# Cationic metabolites in human IMR90 fibroblasts after exosomes with versus without CtBP2

IMR90 human fibroblasts were treated for a day and a half with exosomes from two mouse embryonic fibroblast lines. One line carries a wild-type CtBP2 knock-in, whose exosomes contain CtBP2. The other carries a mutant that lacks the metabolite-sensing pocket and is not secreted, so its exosomes lack CtBP2. CtBP2 is an NADH-sensing transcriptional corepressor, and the study links its exosomal form to longer healthy lifespan in mice.

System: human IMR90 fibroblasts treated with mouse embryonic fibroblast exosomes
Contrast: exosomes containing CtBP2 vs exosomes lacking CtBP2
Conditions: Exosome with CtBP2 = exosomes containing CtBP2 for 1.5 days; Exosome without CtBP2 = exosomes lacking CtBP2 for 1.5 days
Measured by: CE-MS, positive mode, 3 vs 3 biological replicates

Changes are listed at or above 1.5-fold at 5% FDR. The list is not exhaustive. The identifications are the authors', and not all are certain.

Of 241 compounds tested, 2 were higher and 1 lower in “Exosome with CtBP2” than in “Exosome without CtBP2”.

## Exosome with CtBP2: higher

| molecule | fold change |
| --- | --- |
| Gly-Hyp | 1.8x |
| Pro-Hyp | 1.6x |

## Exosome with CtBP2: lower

| name | fold change |
| --- | --- |
| GABA | 1.6x |

The two rising compounds, Gly-Hyp and Pro-Hyp, are hydroxyproline-containing dipeptides typical of collagen breakdown, and fibroblasts make large amounts of collagen. The exosomes come from two separate donor cell lines, so cargo other than CtBP2 may also differ between them.